Title: Chlamydomonas reinhardtii CHLRE_14g617400v5 (SHSP domain-containing protein)

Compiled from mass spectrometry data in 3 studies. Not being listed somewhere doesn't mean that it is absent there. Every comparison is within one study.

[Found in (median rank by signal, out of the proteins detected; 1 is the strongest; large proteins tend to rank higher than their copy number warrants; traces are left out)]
- cultured cells | #4700 of 8300 (2 studies, 1600 to 7800)

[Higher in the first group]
- raif1 mutant vs wild type [Chlamydomonas reinhardtii cells grown in TAP medium in the dark]: 14x (n=2)

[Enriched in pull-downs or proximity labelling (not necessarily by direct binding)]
- uL5c-HA pull-down vs untagged control, both after 15 min at 40 °C [anti-HA pull-downs of plastid ribosomes (uL5c-HA) from Chlamydomonas reinhardtii CC-1690 cells vs anti-HA pull-downs from Chlamydomonas reinhardtii CC-1690 cells without HA-tagged protein]: quantified only in L5-HA 15 min heat (n=3)
- uL5c-HA pull-down vs untagged control, both after 180 min at 40 °C [anti-HA pull-downs of plastid ribosomes (uL5c-HA) from Chlamydomonas reinhardtii CC-1690 cells vs anti-HA pull-downs from Chlamydomonas reinhardtii CC-1690 cells without HA-tagged protein]: 37x (n=3)